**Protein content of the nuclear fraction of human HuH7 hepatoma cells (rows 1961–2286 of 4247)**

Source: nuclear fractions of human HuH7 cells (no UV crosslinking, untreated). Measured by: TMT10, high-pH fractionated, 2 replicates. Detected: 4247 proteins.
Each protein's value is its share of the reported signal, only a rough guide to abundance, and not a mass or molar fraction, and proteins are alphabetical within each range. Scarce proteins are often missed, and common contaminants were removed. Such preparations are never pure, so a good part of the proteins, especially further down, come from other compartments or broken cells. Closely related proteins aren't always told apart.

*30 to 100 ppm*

| Gene | Annotated in |
| --- | --- |
| A0A087WYP2 |  |
| AARS1 | cytoplasm and nucleus |
| ABT1 | nucleus and nucleolus |
| ACTR5 | nucleus and cytoplasm |
| AGK |  |
| AMT | mitochondrion |
| ANAPC10 |  |
| ANKHD1 | cytoplasm |
| ANKLE2 | endoplasmic reticulum |
| APLP2 | cell membrane and nucleus |
| ARHGEF11 | cytoplasm and membrane |
| ASCC1 | nucleus |
| ASF1A | nucleus and chromosome |
| ATL3 | endoplasmic reticulum |
| B3GNT2 | Golgi |
| BABAM1 | cytoplasm and nucleus |
| BAG2 |  |
| BAZ2B |  |
| BCL6 | nucleus |
| BRMS1 |  |
| BRWD1 | cytoplasm and nucleus |
| BTF3 |  |
| C9orf78 | nucleus and chromosome |
| CADM1 |  |
| CAMK2D | cell membrane and sarcolemma |
| CAMSAP3 | cytoplasm and cytoskeleton |
| CAPN5 |  |
| CAVIN1 | membrane and caveola |
| CBX1 |  |
| CCDC12 |  |
| CCN2 | secreted and extracellular space |
| CCNA2 | nucleus and cytoplasm |
| CD59 |  |
| CDCA7 | nucleus and cytoplasm |
| CDK17 |  |
| CDK8 | nucleus |
| CDK9 | nucleus and cytoplasm |
| CENPH |  |
| CENPK |  |
| CENPU | cytoplasm and nucleus |
| CEP128 | cytoplasm and cytoskeleton |
| CEP135 | cytoplasm and cytoskeleton |
| CEP192 | cytoplasm and cytoskeleton |
| CEP290 |  |
| CLK3 | nucleus and cytoplasm |
| CLPX | mitochondrion |
| CNN3 |  |
| CNP | membrane and melanosome |
| COPB1 | cytoplasm and Golgi |
| COPS2 | cytoplasm and nucleus |
| CORO2A |  |
| CSE1L | cytoplasm and nucleus |
| CSTF2T | nucleus |
| CTBP1 | cytoplasm and nucleus |
| CUTC | cytoplasm and nucleus |
| CWC27 | nucleus |
| CWF19L1 |  |
| DACH1 | nucleus |
| DAXX | cytoplasm and nucleus |
| DIAPH1 |  |
| DLG5 | cell junction and cell membrane |
| DLST | mitochondrion and nucleus |
| DNAH5 | cytoplasm and cytoskeleton |
| DNAJB1 | cytoplasm and nucleus |
| DNAJB6 |  |
| DNAJC13 | early endosome and early endosome membrane |
| DNAJC3 | endoplasmic reticulum |
| DNAJC9 | nucleus and cytoplasm |
| DOCK11 |  |
| DPP3 |  |
| DSC2 | cell membrane and cell junction |
| DSG3 | cell membrane and cell junction |
| DTNA | cytoplasm and synapse |
| EBF3 | nucleus |
| EFR3A | cell membrane and cytoplasm |
| EIF1AX | cytoplasm |
| EIF2AK2 | cytoplasm and nucleus |
| EIF4ENIF1 | cytoplasm and p-body |
| EIF4H | cytoplasm and perinuclear region |
| ELL | nucleus and cajal body |
| EPS8L3 | cytoplasm |
| ERCC4 | nucleus and chromosome |
| ERGIC1 | endoplasmic reticulum and Golgi |
| EXO1 | nucleus |
| EXOSC4 | cytoplasm and nucleus |
| F11R | cell junction and tight junction |
| FASTKD2 | mitochondrion |
| FBXW11 | cytoplasm and nucleus |
| FOXP4 |  |
| G6PD | cytoplasm and cytosol |
| GDAP1 | mitochondrion and cytoplasm |
| GMPS | cytoplasm and cytosol |
| GNB1 |  |
| GOLGA4 |  |
| GOSR1 |  |
| GPATCH1 |  |
| GSPT1 |  |
| GTF2B | nucleus and chromosome |
| GTF2H2 | nucleus |
| GTF2H3 | nucleus |
| H3-3B |  |
| HADH |  |
| HAUS6 |  |
| HSDL2 | peroxisome and mitochondrion |
| HSPA4L | cytoplasm and nucleus |
| HYOU1 |  |
| IARS2 | mitochondrion |
| ICE2 | nucleus |
| IDE | cytoplasm and cytosol |
| IGF2R | Golgi and endosome membrane |
| IMP3 | nucleus and nucleolus |
| IMPDH2 |  |
| ING1 | nucleus |
| ING2 | nucleus |
| ING5 |  |
| INTS15 | nucleus and chromosome |
| ITCH | cell membrane and cytoplasm |
| ITGB1 | cell membrane and cell projection |
| ITPR3 | endoplasmic reticulum and cytoplasmic vesicle |
| JADE1 | nucleus and chromosome |
| JAK1 | endomembrane system |
| KAT5 | nucleus and chromosome |
| KDM4A | nucleus |
| KIAA1217 | cytoplasm and cytoskeleton |
| KIF11 | cytoplasm and cytoskeleton |
| KIFC3 |  |
| KPNA6 |  |
| LARS1 | cytoplasm |
| LDHA | cytoplasm |
| LIMS1 | cell junction and focal adhesion |
| LMAN1 | endoplasmic reticulum and Golgi |
| LONP2 | peroxisome |
| LRRC40 |  |
| LRRC47 |  |
| LSM14A | cytoplasm and p-body |
| LSM8 | nucleus |
| LSR | cell membrane and cell junction |
| LTV1 | cytoplasm |
| LUC7L |  |
| MAFK | nucleus |
| MAGT1 |  |
| MAP1S | nucleus and cytoplasm |
| MAX | nucleus and cell projection |
| MBOAT7 | endoplasmic reticulum |
| MEAF6 | nucleus and nucleolus |
| MED27 | nucleus |
| MICALL2 | cell membrane and cell junction |
| MNAT1 | nucleus |
| MORF4L2 |  |
| MRM3 | mitochondrion |
| MRPL2 |  |
| MRPL38 | mitochondrion |
| MSI1 | cytoplasm and nucleus |
| MTCH1 | mitochondrion |
| MTOR | lysosome and endoplasmic reticulum |
| MUL1 | mitochondrion and peroxisome |
| MYADM | membrane |
| MYOF | cell membrane and nucleus |
| MYSM1 | nucleus and cytoplasm |
| N4BP2L2 |  |
| NABP2 | nucleus |
| NACC2 | nucleus |
| NADK2 | mitochondrion |
| NCOA6 | nucleus |
| NCOR2 |  |
| NDUFA10 |  |
| NEMP1 | nucleus |
| NEU1 | lysosome and cell membrane |
| NF2 | cell projection and filopodium membrane |
| NFYB |  |
| NPEPPSL1 |  |
| NPLOC4 | cytoplasm and cytosol |
| NRDE2 | nucleus and nucleolus |
| NSL1 | nucleus and chromosome |
| NSMCE2 |  |
| NUP35 | nucleus and nuclear pore complex |
| NUPL2 |  |
| OCRL | cytoplasmic vesicle and phagosome membrane |
| OGDH |  |
| OPA1 | mitochondrion |
| P4HA1 | endoplasmic reticulum |
| PACSIN2 |  |
| PATL1 | cytoplasm and p-body |
| PAWR | cytoplasm and nucleus |
| PCGF1 | nucleus |
| PCGF6 | nucleus |
| PCNP | nucleus |
| PCNX3 | membrane |
| PCYT1A |  |
| PDIA6 | endoplasmic reticulum and cell membrane |
| PHF19 |  |
| PHF5A | nucleus |
| PIAS4 | nucleus and pml body |
| PIP4K2A | cell membrane and nucleus |
| PIP4K2C | endoplasmic reticulum and cytoplasm |
| PLEKHA7 |  |
| PLEKHG3 | cytoplasm and cytoskeleton |
| PLS3 |  |
| PNISR | nucleus |
| POLE2 | nucleus |
| POLL |  |
| POLR3F | nucleus |
| POLRMT | mitochondrion |
| POP4 | nucleus and nucleolus |
| PPIL1 | nucleus |
| PPM1G | cytoplasm and membrane |
| PPP1CB | cytoplasm and nucleus |
| PPP1CC | cytoplasm and nucleus |
| PPP1R18 | cytoplasm and cytoskeleton |
| PPP2CA | cytoplasm and nucleus |
| PPP6R3 |  |
| PREB | endoplasmic reticulum and nucleus |
| PRKCA | cytoplasm and cell membrane |
| PRPF18 | nucleus |
| PSMC1 | cytoplasm and nucleus |
| PSMC6 |  |
| PSMD11 | nucleus and cytoplasm |
| PSMD6 |  |
| PSME3 |  |
| PTBP3 |  |
| PTPRK |  |
| RAB1A | Golgi and endoplasmic reticulum |
| RAB1B | cytoplasm and membrane |
| RABL3 |  |
| RALGAPA2 |  |
| RASAL2 |  |
| RASSF8 |  |
| RBFOX2 | nucleus and cytoplasm |
| RBM12 | nucleus |
| RBM47 | nucleus and cytoplasm |
| REPS1 | membrane and clathrin-coated pit |
| RHOA | cell membrane and cytoplasm |
| RHOF | cell membrane and cytoplasm |
| RIOX1 | nucleus and nucleolus |
| RNF169 | chromosome and nucleus |
| RNGTT | nucleus |
| ROCK1 | cytoplasm and cytoskeleton |
| ROCK2 | cytoplasm and cell membrane |
| RPAP3 |  |
| RPL10 | cytoplasm |
| RPL36A |  |
| RPL3L |  |
| RPLP2 |  |
| RPRD1A | nucleus |
| RRAS2 |  |
| RTFDC1 |  |
| SACM1L | endoplasmic reticulum and Golgi |
| SAP130 |  |
| SDC2 |  |
| SDC4 | membrane and secreted |
| SEC11A |  |
| SEC23B | cytoplasmic vesicle and copii-coated vesicle membrane |
| SEC24C | cytoplasmic vesicle and copii-coated vesicle membrane |
| SEC31A |  |
| SEC61A1 |  |
| SENP7 |  |
| SERPINH1 | endoplasmic reticulum |
| SHROOM2 | apical cell membrane and cell junction |
| SHROOM3 | cell junction and adherens junction |
| SINHCAF | nucleus |
| SIRT6 | nucleus and chromosome |
| SLC25A11 |  |
| SLC35B2 | Golgi |
| SLF1 | nucleus and cytoplasm |
| SMARCAD1 | nucleus and chromosome |
| SMN1 |  |
| SNTB2 | membrane and cytoplasmic vesicle |
| SP1 | nucleus and cytoplasm |
| SP3 | nucleus and pml body |
| SPAST | membrane and endoplasmic reticulum |
| SRP9 | cytoplasm |
| STEEP1 | cytoplasm and endoplasmic reticulum |
| STOML2 |  |
| SUB1 | nucleus |
| SUDS3 | nucleus |
| SUV39H2 | nucleus and chromosome |
| TAF6L | nucleus |
| TAOK3 | cytoplasm and cell membrane |
| TARS2 | mitochondrion |
| TAX1BP1 |  |
| TCF7L2 |  |
| THYN1 | nucleus |
| TIMM21 | mitochondrion |
| TMCO3 | membrane |
| TMED7 | endoplasmic reticulum and Golgi |
| TMEM201 | nucleus and cytoplasm |
| TNFAIP2 |  |
| TNS3 | cell junction and focal adhesion |
| TOX4 | nucleus and chromosome |
| TPST1 | Golgi |
| TRAP1 | mitochondrion |
| TRIM25 | cytoplasm and stress granule |
| TRIM26 | cytoplasm and nucleus |
| TRIM56 | cytoplasm |
| TRMT1 |  |
| TSPYL1 | nucleus and nucleolus |
| TUBGCP2 | cytoplasm and cytoskeleton |
| TWNK | mitochondrion |
| UBR5 |  |
| UNC13B |  |
| VPS11 |  |
| VPS52 | Golgi and endosome membrane |
| VPS53 | Golgi and endosome membrane |
| WAC | nucleus |
| WASF2 | cytoplasm and cytoskeleton |
| WBP4 | nucleus |
| WDR76 |  |
| YBX3 | cytoplasm and nucleus |
| YTHDF1 | cytoplasm and p-body |
| YWHAG | cytoplasm and cytosol |
| YWHAH |  |
| ZBTB1 | nucleus and nucleoplasm |
| ZBTB41 | nucleus |
| ZBTB5 | nucleus |
| ZDBF2 |  |
| ZNF107 |  |
| ZNF131 | nucleus |
| ZNF146 | nucleus |
| ZNF3 | nucleus |
| ZNF407 | nucleus |
| ZNF444 | nucleus |
| ZNF48 | nucleus |
| ZNF574 |  |
| ZNF639 | nucleus |
| ZNF777 | nucleus |
| ZSCAN5A |  |